== Mtr3 (FI01414p) in Drosophila melanogaster ==

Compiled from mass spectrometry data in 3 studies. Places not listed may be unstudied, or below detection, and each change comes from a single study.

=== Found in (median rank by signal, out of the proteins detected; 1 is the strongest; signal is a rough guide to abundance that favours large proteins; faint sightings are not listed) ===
• S2R+ cells | rank 2400 of 4200 (1 study)
• prepupa | rank 3200 of 6900 (1 study)
• larva | rank 3300 of 5000 (1 study)

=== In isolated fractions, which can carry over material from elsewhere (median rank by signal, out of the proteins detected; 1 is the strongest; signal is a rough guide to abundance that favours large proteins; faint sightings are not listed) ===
• embryo, nucleus | rank 1100 of 3600 (1 study)